# RNA polymerase-binding protein RbpA (rbpA), Streptomyces coelicolor

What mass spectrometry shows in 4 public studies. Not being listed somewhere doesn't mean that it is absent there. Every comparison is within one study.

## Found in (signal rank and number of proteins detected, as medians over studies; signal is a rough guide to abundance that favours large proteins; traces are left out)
cultured cells — #720 of 1900 (4 studies, 340 to 990)

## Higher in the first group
strain 8H1B vs wild type — Streptomyces coelicolor colonies grown on SFM agar — 1.9x (n=3)
strain 9H1A vs wild type — Streptomyces coelicolor colonies grown on SFM agar — 1.8x (n=3)
strain 9H1B vs wild type — Streptomyces coelicolor colonies grown on SFM agar — 2.1x (n=3)
atrA overexpression vs empty vector, both in scbA deletion strain, 27 h — Streptomyces coelicolor A3(2) scbA deletion strains grown on solid 79NG medium — 1.7x (n=3)